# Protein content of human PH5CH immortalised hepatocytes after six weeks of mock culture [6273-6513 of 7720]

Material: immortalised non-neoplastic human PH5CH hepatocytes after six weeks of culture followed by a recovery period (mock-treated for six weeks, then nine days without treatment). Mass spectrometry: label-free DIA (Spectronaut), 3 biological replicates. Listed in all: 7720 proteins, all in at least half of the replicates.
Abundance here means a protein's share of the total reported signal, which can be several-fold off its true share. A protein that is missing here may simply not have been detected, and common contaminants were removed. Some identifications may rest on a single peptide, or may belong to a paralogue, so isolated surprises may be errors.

rank	symbol	description	abundance (ppm)	seen_in
6273	FBXO38	F-box only protein 38	6	3/3
6274	RNF216	E3 ubiquitin-protein ligase RNF216	6	3/3
6275	SLC6A8	Sodium- and chloride-dependent creatine transporter 1	6	2/3
6276	TRIM3	Tripartite motif-containing protein 3	6	3/3
6277	PPP1R12C	Protein phosphatase 1 regulatory subunit 12C	6	3/3
6278	HMGN5	High mobility group nucleosome-binding domain-containing protein 5	6	3/3
6279	SLC37A4	Glucose-6-phosphate exchanger SLC37A4	6	3/3
6280	MED21	Mediator of RNA polymerase II transcription subunit 21	6	3/3
6281	IP6K1	Inositol hexakisphosphate kinase 1	6	3/3
6282	GALT	Galactose-1-phosphate uridylyltransferase	6	3/3
6283	SYNM	Synemin	6	3/3
6284	CDC37L1	Hsp90 co-chaperone Cdc37-like 1	6	3/3
6285	ASB9	Ankyrin repeat and SOCS box protein 9	6	3/3
6286	DMAC2	Distal membrane-arm assembly complex protein 2	6	3/3
6287	EPB41L1	Band 4.1-like protein 1	6	3/3
6288	TERF1	Telomeric repeat-binding factor 1	6	3/3
6289	JPH2	Junctophilin-2	6	3/3
6290	RWDD1	RWD domain-containing protein 1	6	3/3
6291	S100A16	Protein S100-A16	6	3/3
6292	CYSTM1	Cysteine-rich and transmembrane domain-containing protein 1	6	3/3
6293	RFX5	DNA-binding protein RFX5	6	3/3
6294	FBXL6	F-box/LRR-repeat protein 6	6	3/3
6295	RLF	Zinc finger protein Rlf	6	3/3
6296	CEP170B	Centrosomal protein of 170 kDa protein B	6	3/3
6297	VPS37B	Vacuolar protein sorting-associated protein 37B	6	3/3
6298	KLHL11	Kelch-like protein 11	6	3/3
6299	RIOK3	Serine/threonine-protein kinase RIO3	6	3/3
6300	GRK6	G protein-coupled receptor kinase 6	6	3/3
6301	TMUB2	Transmembrane and ubiquitin-like domain-containing protein 2	6	3/3
6302	SDC2	Syndecan-2	5.9	3/3
6303	EPC2	Enhancer of polycomb homolog 2	5.9	3/3
6304	NEURL4	Neuralized-like protein 4	5.9	3/3
6305	OIP5	Protein Mis18-beta	5.9	3/3
6306	ABHD5	1-acylglycerol-3-phosphate O-acyltransferase ABHD5	5.9	3/3
6307	RAPGEF2	Rap guanine nucleotide exchange factor 2	5.9	3/3
6308	HGSNAT	Heparan-alpha-glucosaminide N-acetyltransferase	5.9	3/3
6309	MRC2	C-type mannose receptor 2	5.9	3/3
6310	TRAPPC6B	Trafficking protein particle complex subunit 6B	5.9	3/3
6311	RDH10	Retinol dehydrogenase 10	5.9	3/3
6312	BIRC2	Baculoviral IAP repeat-containing protein 2	5.9	3/3
6313	PIAS4	E3 SUMO-protein ligase PIAS4	5.9	3/3
6314	MIB1	E3 ubiquitin-protein ligase MIB1	5.9	3/3
6315	AGRN	Agrin	5.9	3/3
6316	ZNF92	Zinc finger protein 92	5.9	3/3
6317	NCAM1	Neural cell adhesion molecule 1	5.9	3/3
6318	JCAD	Junctional cadherin 5-associated protein	5.9	3/3
6319	FAM3A	Protein FAM3A	5.9	3/3
6320	R3HCC1L	Coiled-coil domain-containing protein R3HCC1L	5.9	3/3
6321	ERCC5	DNA excision repair protein ERCC-5	5.9	3/3
6322	RABGAP1L	Rab GTPase-activating protein 1-like	5.9	3/3
6323	QSER1	Glutamine and serine-rich protein 1	5.9	3/3
6324	CD46	Membrane cofactor protein	5.9	3/3
6325	SLFN5	Schlafen family member 5	5.8	3/3
6326	PDZD8	PDZ domain-containing protein 8	5.8	3/3
6327	STK17A	Serine/threonine-protein kinase 17A	5.8	3/3
6328	INO80	Chromatin-remodeling ATPase INO80	5.8	3/3
6329	LIN9	Protein lin-9 homolog	5.8	3/3
6330	WDR73	Integrator complex assembly factor WDR73	5.8	3/3
6331	ARMH3	Armadillo-like helical domain-containing protein 3	5.8	3/3
6332	ACAD11	Acyl-CoA dehydrogenase family member 11	5.8	3/3
6333	PDZD11	PDZ domain-containing protein 11	5.8	3/3
6334	SNAPC5	snRNA-activating protein complex subunit 5	5.8	3/3
6335	DCAF11	DDB1- and CUL4-associated factor 11	5.8	3/3
6336	TTC38	Tetratricopeptide repeat protein 38	5.8	3/3
6337	LOX	Protein-lysine 6-oxidase	5.8	3/3
6338	CIC	Protein capicua homolog	5.8	3/3
6339	TUT4	Terminal uridylyltransferase 4	5.8	3/3
6340	NKIRAS2	NF-kappa-B inhibitor-interacting Ras-like protein 2	5.8	3/3
6341	TNS2	Tensin-2	5.8	3/3
6342	ADH1C	Alcohol dehydrogenase 1C	5.8	3/3
6343	NR2C1	Nuclear receptor subfamily 2 group C member 1	5.8	3/3
6344	TMED2	Transmembrane emp24 domain-containing protein 2	5.8	3/3
6345	ZNF644	Zinc finger protein 644	5.8	3/3
6346	PTEN	Phosphatidylinositol 3,4,5-trisphosphate 3-phosphatase and dual-specificity protein phosphatase PTEN	5.8	3/3
6347	FMNL1	Formin-like protein 1	5.7	3/3
6348	IGF1R	Insulin-like growth factor 1 receptor	5.7	3/3
6349	NADSYN1	Glutamine-dependent NAD(+) synthetase	5.7	3/3
6350	ZNF318	Zinc finger protein 318	5.7	3/3
6351	RAD17	Cell cycle checkpoint protein RAD17	5.7	3/3
6352	MTFMT	Methionyl-tRNA formyltransferase, mitochondrial	5.7	3/3
6353	CENPI	Centromere protein I	5.7	3/3
6354	SS18	Protein SSXT	5.7	3/3
6355	CAMLG	Guided entry of tail-anchored proteins factor CAMLG	5.7	3/3
6356	AKR1C3	Aldo-keto reductase family 1 member C3	5.7	3/3
6357	ZKSCAN1	Zinc finger protein with KRAB and SCAN domains 1	5.7	3/3
6358	GALNT1	Polypeptide N-acetylgalactosaminyltransferase 1	5.7	3/3
6359	NCKAP5L	Nck-associated protein 5-like	5.7	3/3
6360	DCHS2	Protocadherin-23	5.7	3/3
6361	EEPD1	Endonuclease/exonuclease/phosphatase family domain-containing protein 1	5.7	3/3
6362	RAPGEF6	Rap guanine nucleotide exchange factor 6	5.7	3/3
6363	CDK18	Cyclin-dependent kinase 18	5.7	3/3
6364	ATF6	Cyclic AMP-dependent transcription factor ATF-6 alpha	5.7	3/3
6365	CKS2	Cyclin-dependent kinases regulatory subunit 2	5.7	3/3
6366	AMD1	S-adenosylmethionine decarboxylase proenzyme	5.7	2/3
6367	RPL22L1	Ribosomal protein eL22-like	5.7	3/3
6368	CES1	Liver carboxylesterase 1	5.7	3/3
6369	MLLT3	Protein AF-9	5.7	3/3
6370	NBEAL2	Neurobeachin-like protein 2	5.7	3/3
6371	SHROOM1	Protein Shroom1	5.7	3/3
6372	RAPH1	Ras-associated and pleckstrin homology domains-containing protein 1	5.7	3/3
6373	ASS1	Argininosuccinate synthase	5.7	3/3
6374	BSDC1	BSD domain-containing protein 1	5.7	3/3
6375	MRPL57	Large ribosomal subunit protein mL63	5.7	2/3
6376	BIRC5	Baculoviral IAP repeat-containing protein 5	5.7	3/3
6377	SMPD1	Sphingomyelin phosphodiesterase	5.7	3/3
6378	ARHGEF40	Rho guanine nucleotide exchange factor 40	5.7	3/3
6379	ATRIP	ATR-interacting protein	5.7	3/3
6380	MPHOSPH8	M-phase phosphoprotein 8	5.6	3/3
6381	BRAP	BRCA1-associated protein	5.6	3/3
6382	CENPK	Centromere protein K	5.6	3/3
6383	AHI1	Jouberin	5.6	2/3
6384	DICER1	Endoribonuclease Dicer	5.6	3/3
6385	PIK3R2	Phosphatidylinositol 3-kinase regulatory subunit beta	5.6	3/3
6386	TAF1	Transcription initiation factor TFIID subunit 1	5.6	2/3
6387	GRIA3	Glutamate receptor 3	5.6	2/3
6388	FAM83G	Protein FAM83G	5.6	3/3
6389	SETX	Probable helicase senataxin	5.6	3/3
6390	CORO2A	Coronin-2A	5.6	3/3
6391	TKTL2	Transketolase-like protein 2	5.6	2/3
6392	DSP	Desmoplakin	5.6	3/3
6393	SYNC	Syncoilin	5.6	3/3
6394	TSC1	Hamartin	5.6	3/3
6395	TMEM132A	Transmembrane protein 132A	5.6	3/3
6396	ACP6	Lysophosphatidic acid phosphatase type 6	5.6	3/3
6397	IMPACT	Protein IMPACT	5.6	3/3
6398	ERO1B	ERO1-like protein beta	5.6	3/3
6399	PRKCZ	Protein kinase C zeta type	5.6	3/3
6400	PAIP2	Polyadenylate-binding protein-interacting protein 2	5.6	3/3
6401	CYB561D2	Transmembrane reductase CYB561D2	5.6	3/3
6402	LYSMD1	LysM and putative peptidoglycan-binding domain-containing protein 1	5.6	2/3
6403	AMBRA1	Activating molecule in BECN1-regulated autophagy protein 1	5.6	3/3
6404	NCOA6	Nuclear receptor coactivator 6	5.6	3/3
6405	CALCOCO2	Calcium-binding and coiled-coil domain-containing protein 2	5.6	3/3
6406	ZDHHC3	Palmitoyltransferase ZDHHC3	5.6	3/3
6407	KCTD9	BTB/POZ domain-containing protein KCTD9	5.6	3/3
6408	CACNA2D1	Voltage-dependent calcium channel subunit alpha-2/delta-1	5.6	3/3
6409	RECQL5	ATP-dependent DNA helicase Q5	5.6	3/3
6410	MAP2	Microtubule-associated protein 2	5.6	3/3
6411	AGAP1	Arf-GAP with GTPase, ANK repeat and PH domain-containing protein 1	5.6	3/3
6412	SCYL3	Protein-associating with the carboxyl-terminal domain of ezrin	5.6	3/3
6413	SUPT7L	STAGA complex 65 subunit gamma	5.5	2/3
6414	ZCRB1	Zinc finger CCHC-type and RNA-binding motif-containing protein 1	5.5	3/3
6415	FANCB	Fanconi anemia group B protein	5.5	3/3
6416	INPP5F	Phosphatidylinositide phosphatase SAC2	5.5	3/3
6417	WDCP	WD repeat and coiled-coil-containing protein	5.5	3/3
6418	CIBAR1	CBY1-interacting BAR domain-containing protein 1	5.5	3/3
6419	RPP25	Ribonuclease P protein subunit p25	5.5	2/3
6420	FAM171A2	Protein FAM171A2	5.5	3/3
6421	CEP250	Centrosome-associated protein CEP250	5.5	3/3
6422	CEP350	Centrosome-associated protein 350	5.5	3/3
6423	PLGRKT	Plasminogen receptor (KT)	5.5	3/3
6424	RFX8	DNA-binding protein RFX8	5.5	2/3
6425	UPP1	Uridine phosphorylase 1	5.5	3/3
6426	L1RE1	LINE-1 retrotransposable element ORF1 protein	5.5	3/3
6427	DHX40	Probable ATP-dependent RNA helicase DHX40	5.5	3/3
6428	PDSS2	All trans-polyprenyl-diphosphate synthase PDSS2	5.5	3/3
6429	GFM2	Ribosome-releasing factor 2, mitochondrial	5.5	3/3
6430	FHIP1B	FHF complex subunit HOOK-interacting protein 1B	5.5	3/3
6431	ALKBH3	Alpha-ketoglutarate-dependent dioxygenase alkB homolog 3	5.5	3/3
6432	PIK3CB	Phosphatidylinositol 4,5-bisphosphate 3-kinase catalytic subunit beta isoform	5.4	3/3
6433	DUS3L	tRNA-dihydrouridine(47) synthase [NAD(P)(+)]-like	5.4	3/3
6434	UEVLD	Ubiquitin-conjugating enzyme E2 variant 3	5.4	3/3
6435	FAAP100	Fanconi anemia core complex-associated protein 100	5.4	3/3
6436	SDF2	Stromal cell-derived factor 2	5.4	3/3
6437	GMEB1	Glucocorticoid modulatory element-binding protein 1	5.4	3/3
6438	FAM168A	Protein FAM168A	5.4	3/3
6439	HAUS3	HAUS augmin-like complex subunit 3	5.4	3/3
6440	DGKH	Diacylglycerol kinase eta	5.4	3/3
6441	PTPRG	Receptor-type tyrosine-protein phosphatase gamma	5.4	3/3
6442	PPCDC	Phosphopantothenoylcysteine decarboxylase	5.4	3/3
6443	ZNF516	Zinc finger protein 516	5.4	3/3
6444	INAVA	Innate immunity activator protein	5.4	3/3
6445	TRAF7	E3 ubiquitin-protein ligase TRAF7	5.4	3/3
6446	SUFU	Suppressor of fused homolog	5.4	3/3
6447	AGGF1	Angiogenic factor with G patch and FHA domains 1	5.4	3/3
6448	CPT1A	Carnitine O-palmitoyltransferase 1, liver isoform	5.4	3/3
6449	SLC17A5	Sialin	5.4	2/3
6450	RBM23	Probable RNA-binding protein 23	5.4	3/3
6451	CES2	Cocaine esterase	5.4	3/3
6452	TANK	TRAF family member-associated NF-kappa-B activator	5.4	3/3
6453	DLG5	Disks large homolog 5	5.4	3/3
6454	TSPYL4	Testis-specific Y-encoded-like protein 4	5.4	3/3
6455	IGFBP7	Insulin-like growth factor-binding protein 7	5.4	3/3
6456	DCAF1	DDB1- and CUL4-associated factor 1	5.4	3/3
6457	EPB41L5	Band 4.1-like protein 5	5.4	3/3
6458	TNXB	Tenascin-X	5.4	3/3
6459	FBXO42	F-box only protein 42	5.4	3/3
6460	ARHGEF16	Rho guanine nucleotide exchange factor 16	5.4	3/3
6461	USF1	Upstream stimulatory factor 1	5.4	3/3
6462	LOXL1	Lysyl oxidase homolog 1	5.4	3/3
6463	USP33	Ubiquitin carboxyl-terminal hydrolase 33	5.4	3/3
6464	SLC9A6	Sodium/hydrogen exchanger 6	5.4	2/3
6465	ARID4B	AT-rich interactive domain-containing protein 4B	5.4	3/3
6466	COL1A2	Collagen alpha-2(I) chain	5.3	3/3
6467	SLC6A6	Sodium- and chloride-dependent taurine transporter	5.3	3/3
6468	ACBD7	Acyl-CoA-binding domain-containing protein 7	5.3	3/3
6469	TARBP2	RISC-loading complex subunit TARBP2	5.3	3/3
6470	BAK1	Bcl-2 homologous antagonist/killer	5.3	2/3
6471	USP22	Ubiquitin carboxyl-terminal hydrolase 22	5.3	3/3
6472	CRYBG1	Beta/gamma crystallin domain-containing protein 1	5.3	3/3
6473	UNC13D	Protein unc-13 homolog D	5.3	3/3
6474	UQCC4	Ubiquinol-cytochrome c reductase complex assembly factor 4	5.3	3/3
6475	FNBP1L	Formin-binding protein 1-like	5.3	3/3
6476	LAMA1	Laminin subunit alpha-1	5.3	3/3
6477	TTC14	Tetratricopeptide repeat protein 14	5.3	2/3
6478	DLG3	Disks large homolog 3	5.3	2/3
6479	REEP3	Receptor expression-enhancing protein 3	5.3	3/3
6480	APOBEC3F	DNA dC->dU-editing enzyme APOBEC-3F	5.3	3/3
6481	CASP9	Caspase-9	5.3	2/3
6482	RND3	Rho-related GTP-binding protein RhoE	5.3	3/3
6483	TRIM44	Tripartite motif-containing protein 44	5.3	3/3
6484	GPRIN3	G protein-regulated inducer of neurite outgrowth 3	5.3	3/3
6485	SELENOT	Thioredoxin reductase-like selenoprotein T	5.3	3/3
6486	CPTP	Ceramide-1-phosphate transfer protein	5.2	2/3
6487	TNC	Tenascin	5.2	3/3
6488	EVI5L	EVI5-like protein	5.2	3/3
6489	ASF1A	Histone chaperone ASF1A	5.2	3/3
6490	LGALS8	Galectin-8	5.2	3/3
6491	PEX13	Peroxisomal membrane protein PEX13	5.2	3/3
6492	MOSPD1	Motile sperm domain-containing protein 1	5.2	3/3
6493	B3GNT2	N-acetyllactosaminide beta-1,3-N-acetylglucosaminyltransferase 2	5.2	3/3
6494	NCOA2	Nuclear receptor coactivator 2	5.2	3/3
6495	DFFB	DNA fragmentation factor subunit beta	5.2	3/3
6496	CYLD	Ubiquitin carboxyl-terminal hydrolase CYLD	5.2	3/3
6497	EML2	Echinoderm microtubule-associated protein-like 2	5.2	3/3
6498	RREB1	Ras-responsive element-binding protein 1	5.2	3/3
6499	TMCO4	Transmembrane and coiled-coil domain-containing protein 4	5.2	3/3
6500	EPG5	Ectopic P granules protein 5 homolog	5.2	3/3
6501	MAGED4	Melanoma-associated antigen D4	5.2	3/3
6502	WIPI1	WD repeat domain phosphoinositide-interacting protein 1	5.2	3/3
6503	ZKSCAN8	Zinc finger protein with KRAB and SCAN domains 8	5.2	3/3
6504	HAUS7	HAUS augmin-like complex subunit 7	5.2	3/3
6505	FAM234A	Protein FAM234A	5.2	3/3
6506	DOCK8	Dedicator of cytokinesis protein 8	5.2	3/3
6507	SSNA1	Microtubule nucleation factor SSNA1	5.2	3/3
6508	GCNT1	Beta-1,3-galactosyl-O-glycosyl-glycoprotein beta-1,6-N-acetylglucosaminyltransferase	5.2	3/3
6509	CRIM1	Cysteine-rich motor neuron 1 protein	5.2	3/3
6510	RNF14	E3 ubiquitin-protein ligase RNF14	5.2	3/3
6511	NOVA2	RNA-binding protein Nova-2	5.2	3/3
6512	MUL1	Mitochondrial ubiquitin ligase activator of NFKB 1	5.2	3/3
6513	CCND3	G1/S-specific cyclin-D3	5.2	3/3